**Ala-His**

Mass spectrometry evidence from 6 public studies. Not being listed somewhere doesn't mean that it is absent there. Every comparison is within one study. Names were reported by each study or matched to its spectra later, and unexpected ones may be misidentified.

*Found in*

  feces (Homo sapiens)  1 study
  A549 cells (Homo sapiens)  1 study
  cecal contents (Mus musculus with Eggerthella lenta)  1 study
  large intestine contents (Mus musculus)  1 study
  large intestine contents (Mus musculus with Eggerthella lenta)  1 study
  small intestine contents (Mus musculus)  1 study
  small intestine contents (Mus musculus with Eggerthella lenta)  1 study
  cerebral cortex (Mus musculus)  1 study
  cultured cells (Veillonella parvula)  1 study
  feces (microbial community with Homo sapiens)  1 study

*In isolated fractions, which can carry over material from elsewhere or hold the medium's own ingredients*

  cultured cells, culture medium (Veillonella parvula)  1 study

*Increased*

  feces of infants and young children; age 2 months vs birth: 2x (n=40)
  feces of infants and young children; age 6 months vs birth: 1.9x (n=40)

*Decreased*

  magnet-purified trophozoite-stage Plasmodium falciparum 3D7-infected human red blood cells; compound 25 vs DMSO: 1.8x (n=4)